Snx8 (Sorting nexin 8), Rattus norvegicus

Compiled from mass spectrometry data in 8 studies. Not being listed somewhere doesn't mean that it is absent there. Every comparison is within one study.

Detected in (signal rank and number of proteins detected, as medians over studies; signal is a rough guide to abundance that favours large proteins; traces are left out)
* glomerulus [#2300 of 6200 (1 study)]
* kidney [#2600 of 7600 (2 studies, 2100 to 3100)]
* kidney tubules [#2700 of 5900 (1 study)]
* NR8383 cells [#2800 of 6000 (1 study)]
* RCS cells [#2300 of 3400 (1 study)]
* cultured neuronal cells [#3500 of 6300 (1 study)]
* heart [#4000 of 6700 (1 study)]
* INS-1E cells [#6100 of 10000 (1 study)]